**NADH dehydrogenase (XP_003122486.1) in Sus scrofa**

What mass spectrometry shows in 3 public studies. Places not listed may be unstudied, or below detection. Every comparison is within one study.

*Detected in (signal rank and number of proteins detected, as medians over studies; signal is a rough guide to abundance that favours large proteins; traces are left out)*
heart: #130 of 1300 (2 studies, 110 to 150)
skeletal muscle (thigh): #230 of 1700 (1 study)
skeletal muscle (upper arm): #220 of 1600 (1 study)
skeletal muscle: #250 of 1800 (2 studies, 200 to 310)
biceps femoris muscle: #230 of 910 (1 study)
triceps brachii muscle: #240 of 950 (1 study)
muscle satellite cells: #1500 of 2700 (1 study)

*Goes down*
DMD exon 52 deletion vs wild type, younger than 1 week — skeletal muscle of domestic pigs — 2.1-fold (n=4)